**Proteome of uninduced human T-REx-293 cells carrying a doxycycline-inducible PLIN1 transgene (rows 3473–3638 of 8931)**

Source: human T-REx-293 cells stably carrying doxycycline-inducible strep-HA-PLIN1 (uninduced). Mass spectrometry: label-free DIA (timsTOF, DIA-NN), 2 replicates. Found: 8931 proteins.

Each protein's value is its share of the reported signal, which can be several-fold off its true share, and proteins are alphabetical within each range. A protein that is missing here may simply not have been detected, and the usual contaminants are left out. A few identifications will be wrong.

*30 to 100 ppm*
gene name	description
ABHD12	Lysophosphatidylserine lipase ABHD12
AGPAT4	1-acyl-sn-glycerol-3-phosphate acyltransferase delta
ANAPC5	Anaphase-promoting complex subunit 5
ANKLE2	Ankyrin repeat and LEM domain-containing protein 2
ANKZF1	tRNA endonuclease ANKZF1
ANXA4	Annexin A4
APPL1	DCC-interacting protein 13-alpha
ARHGEF7	Rho guanine nucleotide exchange factor 7
ARMC1	Armadillo repeat-containing protein 1
ASCC1	Activating signal cointegrator 1 complex subunit 1
ASCC2	Activating signal cointegrator 1 complex subunit 2
ATP1A3	Sodium/potassium-transporting ATPase subunit alpha-3
ATRIP	ATR-interacting protein
AURKA	Aurora kinase A
BRD8	Bromodomain-containing protein 8
C1orf198	Uncharacterized protein C1orf198
C5orf24	UPF0461 protein C5orf24
CAVIN1	Caveolae-associated protein 1
CDC45	Cell division control protein 45 homolog
CDK2AP1	Cyclin-dependent kinase 2-associated protein 1
CDK5RAP1	Mitochondrial tRNA methylthiotransferase CDK5RAP1
CDS2	Phosphatidate cytidylyltransferase 2
CDYL	Chromodomain Y-like protein
CENPU	Centromere protein U
CEP192	Centrosomal protein of 192 kDa
CEP57	Centrosomal protein of 57 kDa
CHD7	Chromodomain-helicase-DNA-binding protein 7
CHML	Rab proteins geranylgeranyltransferase component A 2
CHMP5	Charged multivesicular body protein 5
CMAS	N-acylneuraminate cytidylyltransferase
COG7	Conserved oligomeric Golgi complex subunit 7
COQ9	Ubiquinone biosynthesis protein COQ9, mitochondrial
CPSF4	Cleavage and polyadenylation specificity factor subunit 4
CROCC	Rootletin
CSTF2	Cleavage stimulation factor subunit 2
CTPS2	CTP synthase 2
CTSC	Dipeptidyl peptidase 1
CWC27	Spliceosome-associated protein CWC27 homolog
DCAF1	DDB1- and CUL4-associated factor 1
DPF2	Zinc finger protein ubi-d4
ECD	Protein ecdysoneless homolog
EFL1	Elongation factor-like GTPase 1
ELOVL5	Very long chain fatty acid elongase 5
EPHB4	Ephrin type-B receptor 4
ERCC4	DNA repair endonuclease XPF
ERG28	Ergosterol biosynthetic protein 28 homolog
ERGIC1	Endoplasmic reticulum-Golgi intermediate compartment protein 1
ERI1	3'-5' exoribonuclease 1
EXOC2	Exocyst complex component 2
FAHD2B/FAHD2A	Oxaloacetate tautomerase FAHD2B, mitochondrial
FAM107B	Protein FAM107B
FAM83G	Protein FAM83G
FARP1	FERM, ARHGEF and pleckstrin domain-containing protein 1
FBXO22	F-box only protein 22
FLAD1	FAD synthase
FNBP1L	Formin-binding protein 1-like
GCLC	Glutamate--cysteine ligase catalytic subunit
GLDC	Glycine dehydrogenase (decarboxylating), mitochondrial
GLT8D1	Glycosyltransferase 8 domain-containing protein 1
GOLGA7	Golgin subfamily A member 7
GRIPAP1	GRIP1-associated protein 1
GSK3B	Glycogen synthase kinase-3 beta
HDHD2	Haloacid dehalogenase-like hydrolase domain-containing protein 2
HGSNAT	Heparan-alpha-glucosaminide N-acetyltransferase
HINT2	Adenosine 5'-monophosphoramidase HINT2
HLCS	Biotin--protein ligase
IFIT5	Interferon-induced protein with tetratricopeptide repeats 5
IFRD2	Interferon-related developmental regulator 2
IFT88	Intraflagellar transport protein 88 homolog
IKBKG	NF-kappa-B essential modulator
INTS11	Integrator complex subunit 11
INTS3	Integrator complex subunit 3
ITPR3	Inositol 1,4,5-trisphosphate-gated calcium channel ITPR3
KDSR	3-ketodihydrosphingosine reductase
LCMT2	tRNA wybutosine-synthesizing protein 4
LIPA	Lysosomal acid lipase/cholesteryl ester hydrolase
MAD1L1	Mitotic spindle assembly checkpoint protein MAD1
MALT1	Mucosa-associated lymphoid tissue lymphoma translocation protein 1
MAP7D3	MAP7 domain-containing protein 3
MAZ	Myc-associated zinc finger protein
MBD1	Methyl-CpG-binding domain protein 1
MRPL33	Large ribosomal subunit protein bL33m
MT-CYB	Cytochrome b
MYO10	Unconventional myosin-X
NBEA	Neurobeachin
NCOR1	Nuclear receptor corepressor 1
NISCH	Nischarin
NOL12	Nucleolar protein 12
NRM	Nurim
NUBP1	Cytosolic Fe-S cluster assembly factor NUBP1
NUDT12	NAD-capped RNA hydrolase NUDT12
NUDT16L1	Tudor-interacting repair regulator protein
NUF2	Kinetochore protein Nuf2
ORC3	Origin recognition complex subunit 3
OXNAD1	Oxidoreductase NAD-binding domain-containing protein 1
P2RY13	P2Y purinoceptor 13
P3H3	Prolyl 3-hydroxylase 3
PAXIP1	PAX-interacting protein 1
PC	Pyruvate carboxylase, mitochondrial
PGGT1B	Geranylgeranyl transferase type-1 subunit beta
PITPNA	Phosphatidylinositol transfer protein alpha isoform
PNKP	Bifunctional polynucleotide phosphatase/kinase
PPT2	Lysosomal thioesterase PPT2
PREPL	Prolyl endopeptidase-like
PRKAR2B	cAMP-dependent protein kinase type II-beta regulatory subunit
RAB11FIP1	Rab11 family-interacting protein 1
RAB3GAP2	Rab3 GTPase-activating protein non-catalytic subunit
RANBP9	Ran-binding protein 9
RAP2A/RAP2B/RAP2C	Ras-related protein Rap-2a
RBM19	Probable RNA-binding protein 19
RBM27	RNA-binding protein 27
RBMS1	RNA-binding motif, single-stranded-interacting protein 1
RBMXL1	RNA binding motif protein, X-linked-like-1
RNASEH2B	Ribonuclease H2 subunit B
RNASET2	Ribonuclease T2
ROCK2	Rho-associated protein kinase 2
RRAGA	Ras-related GTP-binding protein A
SATB1	DNA-binding protein SATB1
SCAF8	SR-related and CTD-associated factor 8
SCAPER	S phase cyclin A-associated protein in the endoplasmic reticulum
SCLY	Selenocysteine lyase
SCO1	Protein SCO1 homolog, mitochondrial
SDE2	Splicing regulator SDE2
SDF2L1	Stromal cell-derived factor 2-like protein 1
SELENOK	Selenoprotein K
SEPTIN6	Septin-6
SH3GL2	Endophilin-A1
SLC16A10	Monocarboxylate transporter 10
SLC1A3	Excitatory amino acid transporter 1
SLC30A7	Zinc transporter 7
SMAD2	Mothers against decapentaplegic homolog 2
SMIM12	Small integral membrane protein 12
SNX17	Sorting nexin-17
SNX30	Sorting nexin-30
SPOUT1	28S rRNA (uridine-N(3))-methyltransferase
STAG1	Cohesin subunit SA-1
STAMBP	STAM-binding protein
STK39	STE20/SPS1-related proline-alanine-rich protein kinase
STXBP1	Syntaxin-binding protein 1
SUN1	SUN domain-containing protein 1
SYPL1	Synaptophysin-like protein 1
TARBP1	tRNA (guanosine(18)-2'-O)-methyltransferase TARBP1
THNSL1	Threonine synthase-like 1
TMBIM6	Bax inhibitor 1
TMED1	Transmembrane emp24 domain-containing protein 1
TMED3	Transmembrane emp24 domain-containing protein 3
TMEM11	Transmembrane protein 11, mitochondrial
TOR1B	Torsin-1B
TRMU	Mitochondrial tRNA-specific 2-thiouridylase 1
TSPAN6	Tetraspanin-6
UBE2A	Ubiquitin-conjugating enzyme E2 A
UBE3A	Ubiquitin-protein ligase E3A
UBE3C	Ubiquitin-protein ligase E3C
UGT8	2-hydroxyacylsphingosine 1-beta-galactosyltransferase
UNC119B	Protein unc-119 homolog B
VASP	Vasodilator-stimulated phosphoprotein
VPS13C	Intermembrane lipid transfer protein VPS13C
WAC	WW domain-containing adapter protein with coiled-coil
WDR11	WD repeat-containing protein 11
WDR41	WD repeat-containing protein 41
WDR62	WD repeat-containing protein 62
WRNIP1	ATPase WRNIP1
XPNPEP3	Xaa-Pro aminopeptidase 3
ZNF346	Zinc finger protein 346
ZNF460	Zinc finger protein 460
ZZEF1	Zinc finger ZZ-type and EF-hand domain-containing protein 1